Title: Triticum aestivum eIF3g, Eukaryotic translation initiation factor 3 subunit G [U5HTF2]

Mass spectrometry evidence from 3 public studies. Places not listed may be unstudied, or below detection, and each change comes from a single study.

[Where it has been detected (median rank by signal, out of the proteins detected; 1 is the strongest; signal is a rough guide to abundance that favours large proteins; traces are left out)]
leaf | no. 260 of 4100 (1 study)
sub-aleurone | no. 250 of 710 (1 study)
endosperm transfer cells | no. 290 of 900 (1 study)
aleurone | no. 290 of 810 (1 study)
starchy endosperm | no. 330 of 830 (1 study)
sourdough bread (microbial community with Triticum aestivum) | no. 960 of 1800 (1 study)